# Hordeum vulgare A0A287RV41 Uncharacterized protein

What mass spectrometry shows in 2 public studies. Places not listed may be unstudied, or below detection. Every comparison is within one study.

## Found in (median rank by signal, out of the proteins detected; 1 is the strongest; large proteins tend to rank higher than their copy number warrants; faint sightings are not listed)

  root: #820 of 1900 (1 study)
  shoot: #940 of 1800 (1 study)
  root tip: #2600 of 3900 (1 study)

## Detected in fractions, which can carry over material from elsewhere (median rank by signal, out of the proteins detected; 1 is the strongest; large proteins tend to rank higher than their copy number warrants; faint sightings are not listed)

  root tip, chromosome-depleted fraction: #1200 of 4200 (1 study)